**Proteins near wild-type Myomaker in mouse myoblasts in growth medium, by APEX2 proximity labeling (1 to 254 of 1019)**

Myomaker is a multipass membrane protein that muscle precursor cells need in order to fuse into multinucleated fibres. Here mouse myoblasts kept in growth medium expressed Myomaker fused to APEX2, a peroxidase that, when triggered, tags proteins within a few nanometres with biotin. Biotinylated proteins were captured on streptavidin and compared with captures from the same cells that had not been through the labeling reaction, so proteins that rise are those labeled near the bait.

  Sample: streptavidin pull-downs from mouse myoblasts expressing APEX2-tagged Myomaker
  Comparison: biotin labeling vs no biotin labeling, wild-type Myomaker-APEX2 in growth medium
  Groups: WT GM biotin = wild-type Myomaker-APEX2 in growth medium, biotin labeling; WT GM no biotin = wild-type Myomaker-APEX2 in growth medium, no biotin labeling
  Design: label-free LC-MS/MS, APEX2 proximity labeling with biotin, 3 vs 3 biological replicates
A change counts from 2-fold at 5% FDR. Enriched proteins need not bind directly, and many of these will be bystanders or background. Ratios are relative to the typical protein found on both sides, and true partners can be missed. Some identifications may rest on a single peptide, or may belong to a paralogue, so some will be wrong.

Of 3797 proteins compared, 1019 were enriched.

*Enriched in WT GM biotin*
gene,description,fold change,same direction in
Calu,Calumenin,550-fold,3/3
Lmf1,Lipase maturation factor 1,350-fold,3/3
Ckap4,Cytoskeleton-associated protein 4,230-fold,3/3
P4ha1,Prolyl 4-hydroxylase subunit alpha-1,200-fold,3/3
Itgb1,Integrin beta-1,200-fold,3/3
Rcn1,Reticulocalbin-1,190-fold,3/3
Ssc5d,Soluble scavenger receptor cysteine-rich domain-containing protein SSC5D,180-fold,3/3
Gprin3,G protein-regulated inducer of neurite outgrowth 3,160-fold,3/3
Pacsin2,Protein kinase C and casein kinase substrate in neurons protein 2,150-fold,3/3
Slc12a2,Solute carrier family 12 member 2,130-fold,3/3
Cd34,Hematopoietic progenitor cell antigen CD34,120-fold,3/3
Mia3,Transport and Golgi organization protein 1 homolog,120-fold,3/3
Col1a2,Collagen alpha-2(I) chain,110-fold,3/3
P4hb,Protein disulfide-isomerase,110-fold,3/3
Pdia4,Protein disulfide-isomerase A4,98-fold,3/3
Txndc5,Thioredoxin domain-containing protein 5,97-fold,3/3
Erp29,Endoplasmic reticulum resident protein 29,92-fold,3/3
Eps8,Epidermal growth factor receptor kinase substrate 8,90-fold,3/3
Aaas,Aladin,89-fold,3/3
H6pd,GDH/6PGL endoplasmic bifunctional protein,87-fold,3/3
Ptk7,Inactive tyrosine-protein kinase 7,79-fold,3/3
Kirrel1,Kin of IRRE-like protein 1,76-fold,3/3
Ttc17,Tetratricopeptide repeat protein 17,75-fold,3/3
Dbnl,Drebrin-like protein,73-fold,3/3
Erp44,Endoplasmic reticulum resident protein 44,73-fold,3/3
Ptpn11,Tyrosine-protein phosphatase non-receptor type 11,69-fold,3/3
Plxna1,Plexin-A1,67-fold,3/3
Lrp4,Low-density lipoprotein receptor-related protein 4,67-fold,3/3
Col6a2,Collagen alpha-2(VI) chain,65-fold,3/3
Mpc1,Mitochondrial pyruvate carrier 1,65-fold,3/3
Lpp,Lipoma-preferred partner homolog,65-fold,3/3
Sema4c,Semaphorin-4C,65-fold,3/3
Cdh2,Cadherin-2,62-fold,3/3
Sparc,SPARC,61-fold,3/3
P4ha2,Prolyl 4-hydroxylase subunit alpha-2,60-fold,3/3
Col5a1,Collagen alpha-1(V) chain,60-fold,3/3
Olfml2b,Olfactomedin-like protein 2B,59-fold,3/3
Wnk1,Serine/threonine-protein kinase WNK1,57-fold,3/3
Ganab,Neutral alpha-glucosidase AB,57-fold,3/3
Ezr,Ezrin,56-fold,3/3
Lrpap1,Alpha-2-macroglobulin receptor-associated protein,56-fold,3/3
Adam9,Disintegrin and metalloproteinase domain-containing protein 9,54-fold,3/3
Lamb1,Laminin subunit beta-1,53-fold,3/3
Baiap2,BAR/IMD domain-containing adapter protein 2,52-fold,3/3
Pcdh19,Protocadherin-19,51-fold,3/3
Tmed10,Transmembrane emp24 domain-containing protein 10,51-fold,3/3
Tgfb3,Transforming growth factor beta-3 proprotein,50-fold,3/3
Rcn2,Reticulocalbin-2,49-fold,3/3
Asph,Aspartyl/asparaginyl beta-hydroxylase,48-fold,3/3
Uggt1,UDP-glucose:glycoprotein glucosyltransferase 1,46-fold,3/3
Tmem43,Transmembrane protein 43,45-fold,3/3
Col12a1,Collagen alpha-1(XII) chain,44-fold,3/3
Lasp1,LIM and SH3 domain protein 1,43-fold,3/3
Slc4a7,Sodium bicarbonate cotransporter 3,42-fold,3/3
Ptgs1,Prostaglandin G/H synthase 1,42-fold,3/3
Sigmar1,Sigma non-opioid intracellular receptor 1,41-fold,3/3
Omd,Osteomodulin,40-fold,3/3
Vps37c,Vacuolar protein sorting-associated protein 37C,39-fold,3/3
Pdgfrb,Platelet-derived growth factor receptor beta,38-fold,3/3
Skt,Sickle tail protein,38-fold,3/3
Itgav,Integrin alpha-V,36-fold,3/3
Srgap2,SLIT-ROBO Rho GTPase-activating protein 2,35-fold,3/3
Eif4b,Eukaryotic translation initiation factor 4B,35-fold,3/3
Nid1,Nidogen-1,35-fold,3/3
Fkbp10,Peptidyl-prolyl cis-trans isomerase FKBP10,34-fold,3/3
Itga7,Integrin alpha-7,32-fold,3/3
Pbxip1,Pre-B-cell leukemia transcription factor-interacting protein 1,31-fold,3/3
Uxs1,UDP-glucuronic acid decarboxylase 1,31-fold,3/3
Ecm1,Extracellular matrix protein 1,31-fold,3/3
Cep170,Centrosomal protein of 170 kDa,30-fold,3/3
Adam10,Disintegrin and metalloproteinase domain-containing protein 10,30-fold,3/3
Nhsl3,NHS-like protein 3,30-fold,3/3
Mgp,Matrix Gla protein,30-fold,3/3
Col3a1,Collagen alpha-1(III) chain,30-fold,3/3
Fstl1,Follistatin-related protein 1,29-fold,3/3
Pofut2,GDP-fucose protein O-fucosyltransferase 2,29-fold,3/3
Abi1,Abl interactor 1,29-fold,3/3
Itgb5,Integrin beta-5,28-fold,3/3
Dcn,Decorin,28-fold,3/3
Smad1,Mothers against decapentaplegic homolog 1,28-fold,3/3
Igf2r,Cation-independent mannose-6-phosphate receptor,27-fold,3/3
Palm,Paralemmin-1,27-fold,3/3
Psap,Prosaposin,27-fold,3/3
Bag3,BAG family molecular chaperone regulator 3,26-fold,3/3
Nucb1,Nucleobindin-1,26-fold,3/3
Fbn1,Fibrillin-1,26-fold,3/3
Lamb2,Laminin subunit beta-2,25-fold,3/3
App,Amyloid-beta precursor protein,25-fold,3/3
Col18a1,Collagen alpha-1(XVIII) chain,25-fold,3/3
Itga3,Integrin alpha-3,25-fold,3/3
Erlec1,Endoplasmic reticulum lectin 1,25-fold,3/3
P10404,MLV-related proviral Env polyprotein,24-fold,3/3
Tnks1bp1,182 kDa tankyrase-1-binding protein,24-fold,3/3
Grem1,Gremlin-1,24-fold,3/3
Lgals3,Galectin-3,23-fold,3/3
Ephb3,Ephrin type-B receptor 3,23-fold,3/3
Tagln,Transgelin,23-fold,3/3
Vasn,Vasorin,23-fold,3/3
Hgf,Hepatocyte growth factor,23-fold,3/3
Sumf1,Formylglycine-generating enzyme,23-fold,3/3
Ppp1r12a,Protein phosphatase 1 regulatory subunit 12A,23-fold,3/3
Nucb2,Nucleobindin-2,23-fold,3/3
Wasf2,Actin-binding protein WASF2,22-fold,3/3
Plod2,"Procollagen-lysine,2-oxoglutarate 5-dioxygenase 2",22-fold,3/3
Gpc1,Glypican-1,22-fold,3/3
Ogn,Mimecan,22-fold,3/3
Sh3gl1,Endophilin-A2,21-fold,3/3
Rcn3,Reticulocalbin-3,21-fold,3/3
Chpf,Chondroitin sulfate synthase 2,21-fold,3/3
Col6a1,Collagen alpha-1(VI) chain,21-fold,3/3
Ppic,Peptidyl-prolyl cis-trans isomerase C,21-fold,3/3
Arhgap23,Rho GTPase-activating protein 23,21-fold,3/3
Cnksr3,Connector enhancer of kinase suppressor of ras 3,21-fold,3/3
Ubap2,Ubiquitin-associated protein 2,20-fold,3/3
Tagln2,Transgelin-2,20-fold,3/3
Eogt,EGF domain-specific O-linked N-acetylglucosamine transferase,20-fold,3/3
Mia2,Melanoma inhibitory activity protein 2,19-fold,3/3
Bmp1,Bone morphogenetic protein 1,19-fold,3/3
Aplp2,Amyloid beta precursor like protein 2,19-fold,3/3
Adamts5,A disintegrin and metalloproteinase with thrombospondin motifs 5,19-fold,3/3
Ctnnb1,Catenin beta-1,19-fold,3/3
Pdia3,Protein disulfide-isomerase A3,19-fold,3/3
Manf,Mesencephalic astrocyte-derived neurotrophic factor,18-fold,3/3
Dglucy,"D-glutamate cyclase, mitochondrial",18-fold,3/3
Basp1,Brain acid soluble protein 1,18-fold,3/3
Erbb2,Receptor tyrosine-protein kinase erbB-2,18-fold,3/3
Clstn1,Calsyntenin-1,18-fold,3/3

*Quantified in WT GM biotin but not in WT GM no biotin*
symbol,description,replicates detected
Mydgf,Myeloid-derived growth factor,3/3
Tollip,Toll-interacting protein,3/3
Clcc1,Chloride channel CLIC-like protein 1,3/3
Ero1a,ERO1-like protein alpha,3/3
Notch2,Neurogenic locus notch homolog protein 2,3/3
Cobll1,Cordon-bleu protein-like 1,3/3
Ncstn,Nicastrin,3/3
Tmed9,Transmembrane emp24 domain-containing protein 9,3/3
Cd109,CD109 antigen,3/3
Creld2,Protein disulfide isomerase Creld2,3/3
Cnpy3,Protein canopy homolog 3,3/3
Zdhhc5,Palmitoyltransferase ZDHHC5,3/3
Slc44a2,Choline transporter-like protein 2,3/3
Atp6ap1,V-type proton ATPase subunit S1,3/3
Col1a1,Collagen alpha-1(I) chain,3/3
Igf1r,Insulin-like growth factor 1 receptor,3/3
Acot11,Acyl-coenzyme A thioesterase 11,3/3
Fkbp7,Peptidyl-prolyl cis-trans isomerase FKBP7,3/3
Itgb3,Integrin beta-3,3/3
Eif2ak3,Eukaryotic translation initiation factor 2-alpha kinase 3,3/3
Pcyox1l,Prenylcysteine oxidase 1-like,3/3
Cpd,Carboxypeptidase D,3/3
Notch1,Neurogenic locus notch homolog protein 1,3/3
Nradd,Death domain-containing membrane protein NRADD,3/3
Cd151,CD151 antigen,3/3
Tppp3,Tubulin polymerization-promoting protein family member 3,3/3
Clca1,Calcium-activated chloride channel regulator 1,3/3
Robo1,Roundabout homolog 1,3/3
Ptgfrn,Prostaglandin F2 receptor negative regulator,3/3
Ccser2,Serine-rich coiled-coil domain-containing protein 2,3/3
Sulf1,Extracellular sulfatase Sulf-1,3/3
Tmbim1,Protein lifeguard 3,3/3
Colec12,Collectin-12,3/3
Masp1,Mannan-binding lectin serine protease 1,3/3
Kcnh7,Voltage-gated inwardly rectifying potassium channel KCNH7,3/3
Ppp4r4,Serine/threonine-protein phosphatase 4 regulatory subunit 4,3/3
Shisa4,Protein shisa-4,3/3
Stx7,Syntaxin-7,3/3
Tmem259,Membralin,3/3
Nrp1,Neuropilin-1,3/3
Emilin2,EMILIN-2,3/3
Mapk3,Mitogen-activated protein kinase 3,3/3
Ogfod3,2-oxoglutarate and iron-dependent oxygenase domain-containing protein 3,3/3
Insr,Insulin receptor,3/3
Txndc11,Thioredoxin domain-containing protein 11,3/3
Itga6,Integrin alpha-6,3/3
Tmem119,Transmembrane protein 119,3/3
Hspa1l,Heat shock 70 kDa protein 1-like,3/3
Tpbg,Trophoblast glycoprotein,3/3
Adam17,Disintegrin and metalloproteinase domain-containing protein 17,3/3
Fitm2,Acyl-coenzyme A diphosphatase FITM2,3/3
Tars2,"Threonine--tRNA ligase, mitochondrial",3/3
Slc39a6,Zinc transporter ZIP6,3/3
Napg,Gamma-soluble NSF attachment protein,3/3
Tmed4,Transmembrane emp24 domain-containing protein 4,3/3
Jsrp1,Junctional sarcoplasmic reticulum protein 1,3/3
Col8a1,Collagen alpha-1(VIII) chain,3/3
Tspan14,Tetraspanin-14,3/3
Apbb1ip,Amyloid beta A4 precursor protein-binding family B member 1-interacting protein,3/3
Sgce,Epsilon-sarcoglycan,3/3
Lrig2,Leucine-rich repeats and immunoglobulin-like domains protein 2,3/3
Golga5,Golgin subfamily A member 5,3/3
Plscr4,Phospholipid scramblase 4,3/3
Cp,Ceruloplasmin,3/3
Sgcg,Gamma-sarcoglycan,3/3
Ciapin1,Anamorsin,3/3
Emb,Embigin,3/3
Slc1a5,Neutral amino acid transporter B(0),3/3
Nectin2,Nectin-2,3/3
Ank3,Ankyrin-3,3/3
Lifr,Leukemia inhibitory factor receptor,3/3
Ndufb10,NADH dehydrogenase [ubiquinone] 1 beta subcomplex subunit 10,3/3
Npnt,Nephronectin,3/3
Cr1l,Complement component receptor 1-like protein,3/3
Tex261,Protein TEX261,3/3
Disp1,Protein dispatched homolog 1,3/3
Glb1,Beta-galactosidase,3/3
Ptprk,Receptor-type tyrosine-protein phosphatase kappa,3/3
Rtn2,Reticulon-2,3/3
Mei1,Meiosis inhibitor protein 1,3/3
Grn,Progranulin,3/3
Itfg1,T-cell immunomodulatory protein,3/3
Lrrc8e,Volume-regulated anion channel subunit LRRC8E,3/3
Mttp,Microsomal triglyceride transfer protein large subunit,3/3
Mavs,Mitochondrial antiviral-signaling protein,3/3
B2m,Beta-2-microglobulin,3/3
Spata13,Spermatogenesis-associated protein 13,3/3
Wbp2,WW domain-binding protein 2,3/3
Nptxr,Neuronal pentraxin receptor,3/3
Sema3e,Semaphorin-3E,3/3
Pld3,5'-3' exonuclease PLD3,3/3
Kct2,Keratinocyte-associated transmembrane protein 2,3/3
Klc2,Kinesin light chain 2,3/3
Bri3bp,BRI3-binding protein,3/3
Hexa,Beta-hexosaminidase subunit alpha,3/3
Lrrc17,Leucine-rich repeat-containing protein 17,3/3
Scarb2,Lysosome membrane protein 2,3/3
Ehbp1,EH domain-binding protein 1,3/3
Myg1,MYG1 exonuclease,3/3
Plpp1,Phospholipid phosphatase 1,3/3
Creld1,Protein disulfide isomerase Creld1,3/3
Bcap31,B-cell receptor-associated protein 31,3/3
Slc25a15,Mitochondrial ornithine transporter 1,3/3
Rnf170,E3 ubiquitin-protein ligase RNF170,3/3
Glg1,Golgi apparatus protein 1,3/3
Adpgk,ADP-dependent glucokinase,3/3
Epn2,Epsin-2,3/3
Reps1,RalBP1-associated Eps domain-containing protein 1,3/3
Calcrl,Calcitonin gene-related peptide type 1 receptor,3/3
Ago2,Protein argonaute-2,3/3
Tspan9,Tetraspanin-9,3/3
Akr1b8,Aldose reductase-related protein 2,3/3
Tmem132a,Transmembrane protein 132A,3/3
Atox1,Copper transport protein ATOX1,3/3
Musk,"Muscle, skeletal receptor tyrosine-protein kinase",3/3
Eva1b,Protein eva-1 homolog B,3/3
Rev3l,DNA polymerase zeta catalytic subunit,3/3
Tusc3,Dolichyl-diphosphooligosaccharide--protein glycosyltransferase subunit TUSC3,3/3
Aqp5,Aquaporin-5,3/3
Ifitm2,Interferon-induced transmembrane protein 2,3/3
Mtss2,Protein MTSS 2,3/3
Myo7a,Unconventional myosin-VIIa,3/3
Evi2a,Protein EVI2A,3/3
Nectin3,Nectin-3,3/3
Prrg4,Transmembrane gamma-carboxyglutamic acid protein 4,3/3
Cdh13,Cadherin-13,3/3
Enpp1,Ectonucleotide pyrophosphatase/phosphodiesterase family member 1,3/3

Endoplasmic reticulum luminal proteins dominate the top, including calumenin, reticulocalbin-1, protein disulfide-isomerases and prolyl 4-hydroxylase, along with collagen chains passing through the secretory pathway. This matches a bait that sits largely in the early secretory pathway. Cell-surface proteins such as integrin beta-1 and Kirrel1 also rise, consistent with Myomaker reaching the plasma membrane. Proximity labeling marks neighbours of an overexpressed bait, not necessarily direct binding partners.